== Dynein axonemal assembly factor 10 (DNAAF10), Homo sapiens (entries 1 to 202 of 404) ==

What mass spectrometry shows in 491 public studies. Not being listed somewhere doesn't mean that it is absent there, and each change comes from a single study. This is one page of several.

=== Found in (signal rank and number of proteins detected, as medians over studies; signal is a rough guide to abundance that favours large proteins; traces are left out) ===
  OCI-AML3 cells; #100 of 4100 (1 study)
  A549-ACE2 cells (Homo sapiens with Severe acute respiratory syndrome-related coronavirus); #320 of 5700 (1 study)
  blastocyst; #350 of 5800 (1 study)
  A431/CCKBR cells; #600 of 3500 (1 study)
  soleus muscle; #900 of 5800 (1 study)
  MUTZ-3 cells; #1000 of 4200 (1 study)
  AML cells; #1400 of 5700 (2 studies, 1200 to 1600)
  cervical squamous cell carcinoma cells; #1600 of 6300 (1 study)
  osteosarcoma cells; #1800 of 7100 (1 study)
  MKL-1 cells (Homo sapiens with Merkel cell polyomavirus); #1400 of 3900 (1 study)
  Panc 10.05 cells; #1800 of 5500 (1 study)
  embryoid bodies; #2100 of 7200 (1 study)
  bone marrow mesenchymal stem cells; #2100 of 7100 (1 study)
  urothelial cells; #2200 of 7500 (1 study)
  A549-ACE2 cells (Homo sapiens with Severe acute respiratory syndrome coronavirus 2); #2000 of 6000 (2 studies, 310 to 3600)
  imBMEP-A cells; #1500 of 3500 (1 study)
  TEX cells; #2100 of 6800 (1 study)
  bone marrow plasma cells; #1800 of 4900 (2 studies, 1300 to 2300)
  osteoblasts; #2100 of 7100 (1 study)
  A549-ACE2 cells; #2000 of 6000 (2 studies, 380 to 3600)
  U1 cells (Homo sapiens with Human immunodeficiency virus 1); #2100 of 6400 (1 study)
  urothelial cells (Homo sapiens with BK polyomavirus); #2300 of 7500 (1 study)
  GP2d cells; #2100 of 6200 (1 study)
  U937 cells; #2100 of 6400 (3 studies, 2100 to 2400)
  OECM-1 cells; #2200 of 6700 (1 study)
  SK-BR-3 cells; #2000 of 5600 (1 study)
  A549-hACE2 cells; #2200 of 6700 (1 study)
  A549-hACE2 cells (Homo sapiens with Severe acute respiratory syndrome coronavirus 2); #2200 of 6700 (1 study)
  MDA-MB-231-LM2 cells; #2000 of 5600 (1 study)
  SK-N-SH cells (Homo sapiens with Severe acute respiratory syndrome coronavirus 2); #1900 of 4600 (1 study)
  telencephalic organoids; #2100 of 5900 (1 study)
  giant cell tumor of bone cells; #2300 of 7000 (1 study)
  lymphoma cell lines; #2700 of 9100 (1 study)
  differentiated neurons; #1600 of 3200 (1 study)
  MD55A3 cells; #2400 of 7700 (1 study)
  Merkel cell carcinoma xenograft tumor (Homo sapiens with Mus musculus); #2900 of 11000 (1 study)
  COR-L24 cells; #2600 of 8500 (1 study)
  MelJuSo cells; #2300 of 6700 (1 study)
  HL-60 cells; #2100 of 5600 (2 studies, 1600 to 2700)
  SKOV3-IP1 cells; #2300 of 6300 (1 study)
  293T cells; #2500 of 7600 (1 study)
  renal proximal tubular epithelial cells (Homo sapiens with BK polyomavirus); #2500 of 7500 (1 study)
  SW620 cells; #2400 of 6700 (4 studies, 2200 to 2900)
  A549 cells (Homo sapiens with Simian adenovirus Y25 with Severe acute respiratory syndrome coronavirus 2); #2400 of 6400 (1 study)
  293T cells (Homo sapiens with Severe acute respiratory syndrome coronavirus 2); #2600 of 7600 (1 study)
  renal proximal tubular epithelial cells; #2600 of 7500 (1 study)
  hTERT RPE-1 cells; #2600 of 7800 (2 studies, 2500 to 2800)
  HLE-B3 cells; #2000 of 4600 (1 study)
  Jurkat cells; #2500 of 6700 (12 studies, middle half 2200 to 2900)
  LNCaP AI cells; #2500 of 6700 (1 study)
  OCI cells; #1600 of 2900 (1 study)
  A549 cells (Homo sapiens with Severe acute respiratory syndrome coronavirus 2); #2300 of 6000 (2 studies, 2300 to 2400)
  GAMG cells; #2600 of 7400 (1 study)
  neural progenitor cells; #2600 of 7300 (3 studies, 2500 to 3700)
  MOLT-4 cells; #2200 of 5000 (1 study)
  SW480 cells; #2600 of 7400 (6 studies, 2000 to 3600)
  hepatic stellate cells; #2500 of 6400 (1 study)
  AC16 cells (Homo sapiens with Severe acute respiratory syndrome coronavirus 2); #2000 of 4400 (1 study)
  JeKo-1 cells; #2300 of 5500 (1 study)
  SW1463 cells; #2900 of 8600 (1 study)
  BLM cells; #2800 of 7700 (1 study)
  neurons; #2400 of 5800 (1 study)
  HT-29 cells; #2800 of 7500 (5 studies, 2100 to 3100)
  LPS141 cells; #2600 of 6600 (1 study)
  prostate cancer organoids; #2700 of 7100 (1 study)
  double-positive cells; #2400 of 5800 (1 study)
  Ishikawa cells; #2700 of 6800 (1 study)
  DU145 cells; #2600 of 6200 (2 studies, 1600 to 3500)
  cultured cancer cells; #3000 of 8300 (1 study)
  SH-SY5Y cells; #2800 of 7500 (10 studies, middle half 2700 to 3000)
  LS180 cells; #3400 of 11000 (1 study)
  KM12C cells; #2700 of 6800 (1 study)
  A673 cells; #2600 of 6300 (1 study)
  germinal vesicle oocytes; #2600 of 6000 (1 study)
  Kasumi-1 cells; #2100 of 4200 (1 study)
  OCI-Ly1 cells; #2900 of 7900 (1 study)
  nasal epithelium ALI culture; #2200 of 4300 (1 study)
  luminal progenitor cells; #2500 of 5800 (1 study)
  gingival fibroblasts (Homo sapiens with Human alphaherpesvirus 1); #2400 of 5200 (1 study)
  melanoma; #2900 of 7400 (2 studies, 2400 to 3300)
  PANC-1 cells; #2900 of 7200 (4 studies, 2700 to 3400)
  liver sinusoidal endothelial cells; #2800 of 6800 (1 study)
  KM12SM cells; #2800 of 6700 (1 study)
  MDA-MB-468 cells; #3100 of 8200 (2 studies, 2700 to 3500)
  foreskin fibroblasts; #2900 of 7200 (1 study)
  A2780 cells; #3000 of 7600 (2 studies)
  HaCaT cells; #3100 of 8400 (3 studies, 3100 to 4200)
  DAOY cells; #2900 of 7000 (1 study)
  A549 cells; #2900 of 6900 (21 studies, middle half 2400 to 3300)
  SUM159PT cells; #2600 of 5600 (3 studies, 2500 to 3800)
  CD34+ hematopoietic stem/progenitor cells; #2900 of 7000 (1 study)
  A431 cells; #3100 of 7900 (3 studies, 2800 to 3100)
  QBI-293 cells; #2900 of 7000 (1 study)
  MIA PaCa-2 cells; #2700 of 6100 (8 studies, middle half 2600 to 3200)
  nasal epithelium ALI culture (Homo sapiens with Severe acute respiratory syndrome coronavirus 2); #2300 of 4300 (1 study)
  DLD-1 cells; #2400 of 4600 (7 studies, 2000 to 3600)
  A-498 cells; #3000 of 7400 (1 study)
  PC-3 cells; #3100 of 7500 (5 studies, 2200 to 4100)
  Caco-2 cells; #2700 of 5700 (4 studies, 750 to 4100)
  iPSC-derived midbrain progenitor cells; #2900 of 6700 (1 study)
  pancreatic tumor; #3200 of 8200 (2 studies, 1700 to 4700)
  MV4-11 cells; #2900 of 6700 (5 studies, 1900 to 4100)
  H460 cells; #2900 of 6500 (1 study)
  NCI-H2030 cells; #2800 of 6200 (1 study)
  U-87 MG cells; #3200 of 7900 (2 studies, 2200 to 4100)
  embryonic stem cells; #3200 of 8100 (4 studies, 2700 to 3500)
  iPSC-derived cardiac cells; #3000 of 6800 (1 study)
  THP-1 cells; #2800 of 5900 (10 studies, middle half 2500 to 3100)
  NCI-H1975 cells; #3200 of 7900 (1 study)
  Capan-2 cells; #2500 of 4900 (1 study)
  prostate cancer cells; #3600 of 9600 (1 study)
  HEK293T cells; #3100 of 7000 (21 studies, middle half 2300 to 3300)
  MDA-MB-231 cells; #2800 of 5700 (16 studies, middle half 2400 to 3000)
  iPSC-derived astrocytes; #3100 of 6900 (2 studies, 2200 to 4000)
  HT-1080 cells; #3300 of 8200 (3 studies, 2600 to 4800)
  H1299 cells; #3200 of 7500 (2 studies, 2800 to 3600)
  SK-N-BE(2) cells; #3000 of 6800 (2 studies, 2600 to 3500)
  MCF10A cells; #3200 of 7300 (4 studies, 2300 to 4200)
  stem cell-derived cerebral organoids; #2800 of 5600 (1 study)
  MCF-7 cells; #3200 of 7400 (11 studies, middle half 2900 to 4000)
  mesangial cells; #3100 of 6800 (1 study)
  OKF6/TERT1 cells; #2400 of 4100 (1 study)
  HFFF-TERT fibroblasts (Homo sapiens with human cytomegalovirus); #2900 of 5800 (1 study)
  mesenchymal stem cells; #3300 of 7500 (1 study)
  LP-1 cells; #3400 of 8100 (1 study)
  iPSC-derived neural cells; #3400 of 8300 (1 study)
  RD cells; #3300 of 7700 (2 studies, 3300 to 3400)
  SW1990 cells; #3200 of 7000 (1 study)
  induced pluripotent stem cells; #3300 of 7700 (11 studies, middle half 2800 to 3800)
  SNU-C5 cells (Homo sapiens with Escherichia coli); #3600 of 9100 (1 study)
  SCaBER cells; #2800 of 5400 (1 study)
  Ramos cells; #2800 of 5500 (4 studies, 1900 to 3600)
  HEK293 cells; #3200 of 7100 (29 studies, middle half 2600 to 3600)
  iPSC-derived astrocytes (Homo sapiens with JC polyomavirus); #3300 of 7600 (1 study)
  MM.1S cells; #3200 of 6900 (4 studies, 3000 to 3800)
  PSN1 cells; #3600 of 8900 (1 study)
  BT-474 cells; #3000 of 5800 (4 studies, 2200 to 3800)
  HEK293 Flp-In cells; #3600 of 8400 (1 study)
  medulloblastoma tumor; #3500 of 8300 (1 study)
  limbal epithelial stem cells; #2500 of 4100 (1 study)
  HFFF-TERT fibroblasts (Homo sapiens with Human betaherpesvirus 5); #3300 of 7000 (2 studies, 3000 to 3600)
  fibroblasts (Homo sapiens with Murine respirovirus); #3300 of 7300 (1 study)
  PEER cells; #2300 of 3400 (1 study)
  OPM-2 cells; #3500 of 8100 (1 study)
  RKO cells; #3300 of 7100 (4 studies, 2400 to 4000)
  HPB-ALL cells; #2200 of 3200 (1 study)
  HMy2.C1R cells; #3500 of 7700 (1 study)
  Huh7 cells (Homo sapiens with Severe acute respiratory syndrome coronavirus 2); #3400 of 7600 (1 study)
  ovarian tumor; #3700 of 8900 (1 study)
  HaCaT cells (Homo sapiens with Human alphaherpesvirus 1); #3000 of 5800 (1 study)
  SK-MEL-147 cells; #3500 of 8000 (1 study)
  neuroepithelial stem cells; #2300 of 3200 (1 study)
  Hs 578T cells; #2900 of 5500 (1 study)
  LOUCY cells; #2400 of 3600 (1 study)
  cardiac organoids; #3200 of 6600 (1 study)
  1321N1 cells; #4100 of 11000 (1 study)
  UM-UC-3 cells; #2600 of 4100 (2 studies, 1800 to 3300)
  AsPC-1 cells; #2900 of 5300 (2 studies, 2400 to 3500)
  Flp-In 293 cells; #3500 of 7700 (1 study)
  U2OS cells; #3600 of 8000 (5 studies, 2200 to 3800)
  BT-549 cells; #3200 of 6100 (2 studies, 3000 to 3300)
  SNU-C5 cells; #3600 of 8000 (1 study)
  colon organoids; #3500 of 7500 (1 study)
  mobilized peripheral blood CD34+ cells; #3700 of 8300 (1 study)
  LS174T cells; #2400 of 3500 (1 study)
  HAP1 cells; #3400 of 7100 (9 studies, middle half 3200 to 3900)
  HEK293A cells; #2700 of 4400 (1 study)
  NCI-H1568 cells; #3400 of 7200 (1 study)
  ACHN cells; #2400 of 3400 (1 study)
  glioblastoma cells; #3800 of 8700 (2 studies, 3100 to 4500)
  KMS-34 cells; #2800 of 4700 (1 study)
  T47D cells; #3000 of 5200 (2 studies, 2700 to 3200)
  TT cells; #3700 of 8100 (1 study)
  ovarian clear cell carcinoma cells; #3200 of 6100 (1 study)
  SK-MEL-28 cells; #4300 of 11000 (1 study)
  MEG-01 cells; #3500 of 7300 (2 studies, 3100 to 3900)
  22Rv1 cells; #3200 of 5900 (2 studies, 3100 to 3300)
  fibroblasts; #3400 of 6800 (5 studies, 2800 to 4600)
  CCRF-CEM cells; #2500 of 3600 (1 study)
  GSC456 glioblastoma stem cells; #3500 of 7000 (1 study)
  HFFF2 cells (Homo sapiens with Human betaherpesvirus 5); #3500 of 6800 (1 study)
  cerebral organoids; #3400 of 6500 (4 studies, 2300 to 4600)
  OVCAR-8 cells; #3500 of 6600 (1 study)
  thoracic aorta; #3500 of 6800 (1 study)
  fibroblasts (Homo sapiens with human cytomegalovirus); #3500 of 6600 (1 study)
  valve interstitial cells; #3700 of 7600 (1 study)
  K562 cells; #3400 of 6200 (17 studies, middle half 2900 to 3600)
  BE(2)-C cells; #3700 of 7400 (1 study)
  Ewing sarcoma cells; #3700 of 7300 (1 study)
  VL-17A cells; #3400 of 6100 (1 study)
  NB1 cells; #3900 of 8300 (2 studies, 3900 to 4000)
  VCaP cells; #3400 of 6300 (2 studies, 3300 to 3500)
  KURAMOCHI cells; #3100 of 5100 (1 study)
  HPAF-II cells; #3000 of 4900 (1 study)
  LNCaP cells; #3500 of 6600 (3 studies, 2900 to 4000)
  choroid plexus organoids; #3400 of 6300 (1 study)
  endometrium; #2700 of 4000 (1 study)
  low-grade serous ovarian carcinoma cell lines; #3200 of 5500 (1 study)
  induced neurons; #4100 of 8700 (2 studies, 3700 to 4400)
  cancer cell lines; #3600 of 6900 (2 studies, 3400 to 3800)
  HCCLM3 cells; #3300 of 5800 (1 study)
  medulloblastoma; #3800 of 7700 (2 studies, 3500 to 4200)